**Citrobacter rodentium 30S ribosomal protein S4 (rpsD)**

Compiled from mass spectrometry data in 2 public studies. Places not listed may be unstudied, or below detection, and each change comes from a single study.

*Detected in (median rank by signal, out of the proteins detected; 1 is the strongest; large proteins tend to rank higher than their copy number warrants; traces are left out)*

• colon epithelium (Mus musculus with Citrobacter rodentium): #3800 of 6300 (1 study)

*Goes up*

• wild-type C. rodentium-attached cells (6 dpi) vs uninfected [EpCAM+ colonic epithelial cells sorted from distal colon of C57BL/6 mice]: 12× (n=3)
• CRM12 C. rodentium-attached cells (6 dpi) vs uninfected [EpCAM+ colonic epithelial cells sorted from distal colon of C57BL/6 mice]: 5× (n=3)
• C. rodentium-attached vs non-attached cells, wild-type infection at 6 dpi [EpCAM+ colonic epithelial cells sorted from distal colon of C57BL/6 mice]: 7.7× (n=3)
• C. rodentium-attached vs non-attached cells, CRM12 infection at 6 dpi [EpCAM+ colonic epithelial cells sorted from distal colon of C57BL/6 mice]: 3.7× (n=3)